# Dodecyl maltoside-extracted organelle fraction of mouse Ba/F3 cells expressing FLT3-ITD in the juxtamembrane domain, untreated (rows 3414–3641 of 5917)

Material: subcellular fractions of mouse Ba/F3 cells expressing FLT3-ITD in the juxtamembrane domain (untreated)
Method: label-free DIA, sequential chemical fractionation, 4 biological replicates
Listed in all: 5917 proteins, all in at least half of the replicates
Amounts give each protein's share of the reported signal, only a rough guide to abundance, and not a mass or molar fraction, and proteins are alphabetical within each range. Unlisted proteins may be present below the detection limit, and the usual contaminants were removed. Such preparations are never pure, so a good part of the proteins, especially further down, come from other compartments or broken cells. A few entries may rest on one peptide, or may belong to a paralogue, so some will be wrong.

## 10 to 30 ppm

| Gene | Protein id | Description | Annotated in |
| --- | --- | --- | --- |
| A430005L14Rik | A430005L14Rik | RIKEN cDNA A430005L14 gene |  |
| Abhd13 | Q80UX8 | Protein ABHD13 | membrane |
| Acox3 | Q9EPL9 | Peroxisomal acyl-coenzyme A oxidase 3 | peroxisome |
| Alg11 | Q3TZM9 | GDP-Man:Man(3)GlcNAc(2)-PP-Dol alpha-1,2-mannosyltransferase | endoplasmic reticulum |
| Alkbh5 | Q3TSG4 | RNA demethylase ALKBH5 | nucleus |
| Ap3m1 | Q9JKC8 | AP-3 complex subunit mu-1 | Golgi and cytoplasmic vesicle membrane |
| Arfgap3 | Q9D8S3 | ADP-ribosylation factor GTPase-activating protein 3 | cytoplasm and Golgi |
| Arfip2 | Q8K221 | Arfaptin-2 | Golgi |
| Arglu1 | Q3UL36 | Arginine and glutamate-rich protein 1 | nucleus and chromosome |
| Arhgef2 | Q60875 | Rho guanine nucleotide exchange factor 2 | cytoplasm and cytoskeleton |
| Arsa | P50428 | Arylsulfatase A | endoplasmic reticulum and lysosome |
| Atp23 | Q9CWQ3 | Mitochondrial inner membrane protease ATP23 homolog |  |
| Atp7a | Q64430 | Copper-transporting ATPase 1 | Golgi and cell membrane |
| Atraid | Q6PGD0 | All-trans retinoic acid-induced differentiation factor | nucleus and cell membrane |
| Atrn | Q9WU60 | Attractin | cell membrane |
| Bicd2 | Q921C5 | Protein bicaudal D homolog 2 | Golgi and cytoplasm |
| Bin2 | D3Z6Q9 | Bridging integrator 2 | cytoplasm and cell projection |
| Bloc1s1 | O55102 | Biogenesis of lysosome-related organelles complex 1 subunit 1 | mitochondrion and cytoplasm |
| Bloc1s4 | Q8VED2 | Biogenesis of lysosome-related organelles complex 1 subunit 4 | cytoplasm |
| Brix1 | Q9DCA5 | Ribosome biogenesis protein BRX1 homolog | nucleus and nucleolus |
| Carm1 | Q9WVG6 | Histone-arginine methyltransferase CARM1 | nucleus and cytoplasm |
| Cd74 | P04441 | H-2 class II histocompatibility antigen gamma chain | late endosome and lysosome |
| Cdc73 | Q8JZM7 | Parafibromin | nucleus |
| Cebpz | P53569 | CCAAT/enhancer-binding protein zeta | nucleus |
| Chmp3 | Q9CQ10 | Charged multivesicular body protein 3 | cytoplasm and cytosol |
| Chpf2 | Chpf2 |  |  |
| Ciapin1 | Q8WTY4 | Anamorsin | cytoplasm and nucleus |
| Cib1 | Q9Z0F4 | Calcium and integrin-binding protein 1 | membrane and cell membrane |
| Clasp2 | Q8BRT1 | CLIP-associating protein 2 | cytoplasm and cytoskeleton |
| Clcn7 | O70496 | H(+)/Cl(-) exchange transporter 7 | lysosome |
| Clec4e | Q9R0Q8 | C-type lectin domain family 4 member E | cell membrane and cell projection |
| Cln6 | Cln6 |  |  |
| Clns1a | Q61189 | Methylosome subunit pICln | cytoplasm and cytosol |
| Cnot7 | Q60809 | CCR4-NOT transcription complex subunit 7 | nucleus and cytoplasm |
| Cnst | Q8CBC4 | Consortin | cell membrane and Golgi |
| Coa5 | Q99M07 | Cytochrome c oxidase assembly factor 5 |  |
| Cops6 | O88545 | COP9 signalosome complex subunit 6 | cytoplasm and nucleus |
| Coq2 | Q66JT7 | 4-hydroxybenzoate polyprenyltransferase, mitochondrial | mitochondrion |
| Crkl | P47941 | Crk-like protein |  |
| Crlf2 | Q8CII9 | Cytokine receptor-like factor 2 | cell membrane and secreted |
| Csnk1a1 | Q8BK63 | Casein kinase I isoform alpha | cytoplasm and cytoskeleton |
| Ctps1 | P70698 | CTP synthase 1 | cytoplasm and cytosol |
| Ctss | O70370 | Cathepsin S | lysosome and secreted |
| Cwc27 | Q3TKY6 | Spliceosome-associated protein CWC27 homolog | nucleus |
| Dbnl | Q62418 | Drebrin-like protein | cytoplasm and cytoskeleton |
| Ddx51 | Q6P9R1 | ATP-dependent RNA helicase DDX51 | nucleus and nucleolus |
| Denr | Q9CQJ6 | Density-regulated protein | cytoplasm |
| Dmac2 | Q9D7K5 | Distal membrane-arm assembly complex protein 2 | mitochondrion |
| Dnajb6 | O54946 | DnaJ homolog subfamily B member 6 | cytoplasm and perinuclear region |
| Dnajc2 | P54103 | DnaJ homolog subfamily C member 2 | nucleus and cytoplasm |
| Dnajc30 | P59041 | DnaJ homolog subfamily C member 30, mitochondrial | mitochondrion |
| Dnajc7 | Q9QYI3 | DnaJ homolog subfamily C member 7 | cytoplasm and nucleus |
| Dpagt1 | P42867 | UDP-N-acetylglucosamine--dolichyl-phosphate N-acetylglucosaminephosphotransferase | endoplasmic reticulum |
| Dpy19l4 | A2AJQ3 | Probable C-mannosyltransferase DPY19L4 | membrane |
| Drg1 | P32233 | Developmentally-regulated GTP-binding protein 1 | nucleus and cytoplasm |
| Dync1i2 | O88487 | Cytoplasmic dynein 1 intermediate chain 2 | cytoplasm and cytoskeleton |
| Edc3 | Q8K2D3 | Enhancer of mRNA-decapping protein 3 | cytoplasm and p-body |
| Edem1 | Q925U4 | ER degradation-enhancing alpha-mannosidase-like protein 1 | endoplasmic reticulum |
| Edem2 | Q8BJT9 | ER degradation-enhancing alpha-mannosidase-like protein 2 | endoplasmic reticulum |
| Eif5 | P59325 | Eukaryotic translation initiation factor 5 | cytoplasm |
| Eloc | P83940 | Elongin-C | nucleus |
| Entpd5 | Q9WUZ9 | Ectonucleoside triphosphate diphosphohydrolase 5 | endoplasmic reticulum and secreted |
| Epn1 | Q80VP1 | Epsin-1 | cytoplasm and cell membrane |
| Evi2a | P20934 | Protein EVI2A | membrane |
| Exosc10 | P56960 | Exosome complex component 10 | cytoplasm and nucleus |
| Exosc2 | Q8VBV3 | Exosome complex component RRP4 | cytoplasm and nucleus |
| Extl3 | Q9WVL6 | Exostosin-like 3 | endoplasmic reticulum and Golgi |
| Fahd1 | Q8R0F8 | Oxaloacetate tautomerase FAHD1, mitochondrial | mitochondrion and cytoplasm |
| Fam111a | Q9D2L9 | Serine protease FAM111A | nucleus and chromosome |
| Farsa | Q8C0C7 | Phenylalanine--tRNA ligase alpha subunit | cytoplasm |
| Frk | Q922K9 | Tyrosine-protein kinase FRK | cytoplasm and nucleus |
| Fxr2 | Q9WVR4 | RNA-binding protein FXR2 | cytoplasm and cytoplasmic ribonucleoprotein granule |
| Galnt3 | P70419 | Polypeptide N-acetylgalactosaminyltransferase 3 | Golgi |
| Gatad2b | Q8VHR5 | Transcriptional repressor p66-beta | nucleus and chromosome |
| Gfi1b | O70237 | Zinc finger protein Gfi-1b | nucleus |
| Glt8d1 | Q6NSU3 | Glycosyltransferase 8 domain-containing protein 1 | membrane |
| Gmfb | Q9CQI3 | Glia maturation factor beta |  |
| Gna15 | P30678 | Guanine nucleotide-binding protein subunit alpha-15 |  |
| Gnl3l | Q6PGG6 | Guanine nucleotide-binding protein-like 3-like protein | nucleus and nucleolus |
| Gopc | Q8BH60 | Golgi-associated PDZ and coiled-coil motif-containing protein | cytoplasm and Golgi |
| Gpam | Q61586 | Glycerol-3-phosphate acyltransferase 1, mitochondrial | mitochondrion |
| Gpkow | Q56A08 | G-patch domain and KOW motifs-containing protein | nucleus |
| Gria3 | Q9Z2W9 | Glutamate receptor 3 | cell membrane and postsynaptic cell membrane |
| Gtf3c3 | Gtf3c3 |  |  |
| Gtpbp8 | Q9CY28 | GTP-binding protein 8 |  |
| Hars | Hars |  |  |
| Has1 | Q61647 | Hyaluronan synthase 1 | membrane |
| Hcls1 | P49710 | Hematopoietic lineage cell-specific protein | mitochondrion |
| Hdac2 | P70288 | Histone deacetylase 2 | nucleus and cytoplasm |
| Ifnar2 | O35664 | Interferon alpha/beta receptor 2 | cell membrane and secreted |
| Igtp | Q9DCE9 | Immunity-related GTPase family M protein 3 | endoplasmic reticulum and cytoplasmic vesicle membrane |
| Ikzf2 | P81183 | Zinc finger protein Helios | nucleus |
| Il4r | P16382 | Interleukin-4 receptor subunit alpha | cell membrane and secreted |
| Inpp5d | Q9ES52 | Phosphatidylinositol 3,4,5-trisphosphate 5-phosphatase 1 | cytoplasm and cell membrane |
| Ipo4 | Q8VI75 | Importin-4 | cytoplasm and nucleus |
| Ist1 | Q9CX00 | IST1 homolog | cytoplasmic vesicle and cytoplasm |
| Itch | Q8C863 | E3 ubiquitin-protein ligase Itchy | cell membrane and cytoplasm |
| Kdelc1 | Kdelc1 |  |  |
| Kif20b | Q80WE4 | Kinesin-like protein KIF20B | nucleus and cytoplasm |
| Kif2a | P28740 | Kinesin-like protein KIF2A | cytoplasm and cytoskeleton |
| Krr1 | Q8BGA5 | KRR1 small subunit processome component homolog | nucleus and nucleolus |
| Lancl1 | O89112 | Glutathione S-transferase LANCL1 | cytoplasm and cell membrane |
| Las1l | A2BE28 | Ribosomal biogenesis protein LAS1L | nucleus and nucleolus |
| Lrrc8d | Q8BGR2 | Volume-regulated anion channel subunit LRRC8D | cell membrane and endoplasmic reticulum |
| Lsm14b | Q8CGC4 | Protein LSM14 homolog B | cytoplasm and cytoplasmic ribonucleoprotein granule |
| Map4 | P27546 | Microtubule-associated protein 4 | cytoplasm and cytoskeleton |
| Mapk3 | Q63844 | Mitogen-activated protein kinase 3 | cytoplasm and nucleus |
| Mapkbp1 | Q6NS57 | Mitogen-activated protein kinase-binding protein 1 | cytoplasm and nucleus |
| Mcm3ap | Q9WUU9 | Germinal-center associated nuclear protein | cytoplasm and nucleus |
| Mios | Q8VE19 | GATOR2 complex protein MIOS | lysosome |
| Mpzl1 | Q3TEW6 | Myelin protein zero-like protein 1 | membrane |
| Msrb2 | Q78J03 | Methionine-R-sulfoxide reductase B2, mitochondrial | mitochondrion |
| Mtfmt | Q9D799 | Methionyl-tRNA formyltransferase, mitochondrial | mitochondrion |
| Nbr1 | P97432 | Next to BRCA1 gene 1 protein | cytoplasm and cytoplasmic vesicle |
| Ncapd2 | Q8K2Z4 | Condensin complex subunit 1 | nucleus and cytoplasm |
| Ncapg | Ncapg |  |  |
| Ncor1 | Q60974 | Nuclear receptor corepressor 1 | nucleus |
| Nkrf | Q8BY02 | NF-kappa-B-repressing factor | nucleus and nucleolus |
| Nsa2 | Q9CR47 | Ribosome biogenesis protein NSA2 homolog | nucleus and nucleolus |
| Nubp2 | Q9R061 | Cytosolic Fe-S cluster assembly factor NUBP2 | nucleus and cytoplasm |
| Nufip2 | Q5F2E7 | FMR1-interacting protein NUFIP2 | nucleus and cytoplasm |
| Numb | Q9QZS3 | Protein numb homolog | cell membrane and endosome membrane |
| Nup43 | P59235 | Nucleoporin Nup43 | chromosome and centromere |
| Pafah1b2 | Q61206 | Platelet-activating factor acetylhydrolase IB subunit alpha2 | cytoplasm |
| Pak1ip1 | Q9DCE5 | p21-activated protein kinase-interacting protein 1 | nucleus and nucleolus |
| Parn | Q8VDG3 | Poly(A)-specific ribonuclease PARN | nucleus and cytoplasm |
| Pbrm1 | Q8BSQ9 | Protein polybromo-1 | nucleus |
| Pdlim5 | Q8CI51 | PDZ and LIM domain protein 5 | postsynaptic density and presynapse |
| Phf3 | Phf3 |  |  |
| Piezo1 | E2JF22 | Piezo-type mechanosensitive ion channel component 1 | endoplasmic reticulum and cell membrane |
| Pigw | Q8C398 | Glucosaminyl-phosphatidylinositol-acyltransferase PIGW | endoplasmic reticulum |
| Pik3r4 | Q8VD65 | Phosphoinositide 3-kinase regulatory subunit 4 | late endosome and cytoplasmic vesicle |
| Pip4k2a | O70172 | Phosphatidylinositol 5-phosphate 4-kinase type-2 alpha | cell membrane and nucleus |
| Plch1 | Q4KWH5 | 1-phosphatidylinositol 4,5-bisphosphate phosphodiesterase eta-1 | cytoplasm and membrane |
| Pnpla7 | A2AJ88 | Patatin-like phospholipase domain-containing protein 7 | endoplasmic reticulum and lipid droplet |
| Pnpla8 | Q8K1N1 | Calcium-independent phospholipase A2-gamma | endoplasmic reticulum and mitochondrion |
| Polg | P54099 | DNA polymerase subunit gamma-1 | mitochondrion |
| Polg2 | Q9QZM2 | DNA polymerase subunit gamma-2 | mitochondrion |
| Polr1c | P52432 | DNA-directed RNA polymerases I and III subunit RPAC1 | nucleus and cytoplasm |
| Polr1d | P97304 | DNA-directed RNA polymerases I and III subunit RPAC2 | nucleus and nucleolus |
| Polr1e | Q8K202 | DNA-directed RNA polymerase I subunit RPA49 | nucleus and nucleolus |
| Polr2g | P62488 | DNA-directed RNA polymerase II subunit RPB7 | nucleus |
| Ppil3 | Q9D6L8 | Peptidyl-prolyl cis-trans isomerase-like 3 |  |
| Ppm1a | P49443 | Protein phosphatase 1A | nucleus and cytoplasm |
| Ppme1 | Q8BVQ5 | Protein phosphatase methylesterase 1 |  |
| Prkcd | P28867 | Protein kinase C delta type | cytoplasm and perinuclear region |
| Psmb10 | O35955 | Proteasome subunit beta type-10 | cytoplasm and nucleus |
| Psmg3 | Q9CZH3 | Proteasome assembly chaperone 3 |  |
| Ptk2b | Q9QVP9 | Protein-tyrosine kinase 2-beta | cytoplasm and perinuclear region |
| Ptma | P26350 | Prothymosin alpha | nucleus |
| Pwp2 | Q8BU03 | Periodic tryptophan protein 2 homolog | nucleus and nucleolus |
| Qtrt1 | Q9JMA2 | Queuine tRNA-ribosyltransferase catalytic subunit 1 | cytoplasm and mitochondrion |
| R3hdm4 | Q4VBF2 | R3H domain-containing protein 4 | nucleus |
| Rabep2 | Q91WG2 | Rab GTPase-binding effector protein 2 | cytoplasm and early endosome |
| Rap1gds1 | E9Q912 | Rap1 GTPase-GDP dissociation stimulator 1 | cytoplasm and cytosol |
| Rbm7 | Q9CQT2 | RNA-binding protein 7 | nucleus and nucleoplasm |
| Relt | Q8BX43 | Tumor necrosis factor receptor superfamily member 19L | cell membrane and cytoplasm |
| Rgl1 | Q60695 | Ral guanine nucleotide dissociation stimulator-like 1 |  |
| Rhbdf2 | Q80WQ6 | Inactive rhomboid protein 2 | endoplasmic reticulum |
| Rnf114 | Q9ET26 | E3 ubiquitin-protein ligase RNF114 | cytoplasm and nucleus |
| Rnf149 | Q3U2C5 | E3 ubiquitin-protein ligase RNF149 | membrane |
| Rrp7a | Q9D1C9 | Ribosomal RNA-processing protein 7 homolog A | nucleus and nucleolus |
| Rufy2 | Q8R4C2 | RUN and FYVE domain-containing protein 2 | nucleus |
| S100a8 | P27005 | Protein S100-A8 | secreted and cytoplasm |
| Sae1 | Q9R1T2 | SUMO-activating enzyme subunit 1 | nucleus |
| Sdad1 | Q80UZ2 | Protein SDA1 homolog | nucleus and nucleolus |
| Sec22a | Q8BH47 | Vesicle-trafficking protein SEC22a | endoplasmic reticulum |
| Sh3glb1 | Q9JK48 | Endophilin-B1 | cytoplasm and Golgi |
| Sigirr | Q9JLZ8 | Single Ig IL-1-related receptor | membrane |
| Sirt2 | Q8VDQ8 | NAD-dependent protein deacetylase sirtuin-2 | nucleus and cytoplasm |
| Slc15a4 | Q91W98 | Solute carrier family 15 member 4 | lysosome and endosome membrane |
| Slc20a1 | Q61609 | Sodium-dependent phosphate transporter 1 | cell membrane |
| Slc35b1 | P97858 | Solute carrier family 35 member B1 | endoplasmic reticulum |
| Slc38a7 | Q8BWH0 | Sodium-coupled neutral amino acid transporter 7 | lysosome and cell projection |
| Slc39a8 | Q91W10 | Metal cation symporter ZIP8 | cell membrane and apical cell membrane |
| Smap2 | Q7TN29 | Stromal membrane-associated protein 2 | cytoplasm |
| Smarcb1 | Q9Z0H3 | SWI/SNF-related matrix-associated actin-dependent regulator of chromatin subfamily B member 1 | nucleus |
| Smim13 | E9Q942 | Small integral membrane protein 13 | membrane |
| Snx14 | Q8BHY8 | Sorting nexin-14 | lysosome and late endosome membrane |
| Snx19 | Q6P4T1 | Sorting nexin-19 | early endosome membrane and cytoplasmic vesicle membrane |
| Snx25 | Q3ZT31 | Sorting nexin-25 | endosome membrane |
| Soga1 | Soga1 |  |  |
| Srbd1 | Q497V5 | S1 RNA-binding domain-containing protein 1 |  |
| Stard3 | Q61542 | StAR-related lipid transfer protein 3 | late endosome membrane |
| Stau1 | Q9Z108 | Double-stranded RNA-binding protein Staufen homolog 1 | cytoplasm and rough endoplasmic reticulum |
| Stk39 | Q9Z1W9 | STE20/SPS1-related proline-alanine-rich protein kinase | cytoplasm and nucleus |
| Suco | Q8C341 | SUN domain-containing ossification factor | rough endoplasmic reticulum membrane |
| Tbcd | Q8BYA0 | Tubulin-specific chaperone D | cell junction and tight junction |
| Thbs1 | P35441 | Thrombospondin-1 | secreted and cell surface |
| Them4 | Q3UUI3 | Acyl-coenzyme A thioesterase THEM4 | cell membrane and cell projection |
| Thoc3 | Q8VE80 | THO complex subunit 3 | nucleus |
| Thop1 | Q8C1A5 | Thimet oligopeptidase | cytoplasm |
| Tm4sf4 | Q91XD3 | Transmembrane 4 L6 family member 4 | membrane |
| Tmem154 | Q8C4Q9 | Transmembrane protein 154 | membrane |
| Tmem161b | Q8C2L6 | Transmembrane protein 161B | cell membrane |
| Tmem223 | Q9CQE2 | Transmembrane protein 223 | mitochondrion |
| Tmem237 | Q3V0J1 | Transmembrane protein 237 | membrane and cell projection |
| Tmem263 | Q9DAM7 | Transmembrane protein 263 | membrane |
| Tmem69 | Q3KQJ0 | Transmembrane protein 69 | membrane |
| Tom1l1 | Q923U0 | TOM1-like protein 1 | Golgi and endosome membrane |
| Tp53bp1 | P70399 | TP53-binding protein 1 | nucleus and chromosome |
| Trim14 | Q8BVW3 | Tripartite motif-containing protein 14 | mitochondrion and cytoplasmic vesicle |
| Tsg101 | Q61187 | Tumor susceptibility gene 101 protein | cytoplasm and early endosome membrane |
| Txnl4a | P83877 | Thioredoxin-like protein 4A | nucleus |
| Uba6 | Q8C7R4 | Ubiquitin-like modifier-activating enzyme 6 |  |
| Ube2a | Q9Z255 | Ubiquitin-conjugating enzyme E2 A | late endosome and lysosome |
| Ube2d2 | P62838 | Ubiquitin-conjugating enzyme E2 D2 |  |
| Ubl4a | P21126 | Ubiquitin-like protein 4A | cytoplasm and cytosol |
| Ubr4 | A2AN08 | E3 ubiquitin-protein ligase UBR4 | cytoplasm and cytoskeleton |
| Uhrf1 | Q8VDF2 | E3 ubiquitin-protein ligase UHRF1 | nucleus |
| Usp32 | F8VPZ3 | Ubiquitin carboxyl-terminal hydrolase 32 | Golgi |
| Usp33 | Q8R5K2 | Ubiquitin carboxyl-terminal hydrolase 33 | cytoplasm and perinuclear region |
| Utp3 | Q9JI13 | Something about silencing protein 10 | nucleus and nucleolus |
| Uxt | Q9WTZ0 | Protein UXT | cytoplasm and nucleus |
| Washc4 | Q3UMB9 | WASH complex subunit 4 | early endosome |
| Washc5 | Q8C2E7 | WASH complex subunit 5 | cytoplasm and cytosol |
| Wdfy4 | E9Q2M9 | WD repeat- and FYVE domain-containing protein 4 | early endosome and endoplasmic reticulum |
| Wdr11 | Q8K1X1 | WD repeat-containing protein 11 | cytoplasm and cytoskeleton |
| Wdr18 | Q4VBE8 | WD repeat-containing protein 18 | nucleus and nucleolus |
| Xrcc5 | P27641 | X-ray repair cross-complementing protein 5 | nucleus and nucleolus |
| Ybey | Q8CAV0 | Endoribonuclease YbeY |  |
| Zc3h13 | E9Q784 | Zinc finger CCCH domain-containing protein 13 | nucleus and nucleoplasm |
| Zc3h15 | Q3TIV5 | Zinc finger CCCH domain-containing protein 15 | cytoplasm and nucleus |
| Zc3h18 | Q0P678 | Zinc finger CCCH domain-containing protein 18 | nucleus |
| Zdhhc16 | Q9ESG8 | Palmitoyltransferase ZDHHC16 | endoplasmic reticulum |
| Zfpm1 | O35615 | Zinc finger protein ZFPM1 | nucleus |
| Zhx2 | Q8C0C0 | Zinc fingers and homeoboxes protein 2 | nucleus |
| Zranb2 | Q9R020 | Zinc finger Ran-binding domain-containing protein 2 | nucleus |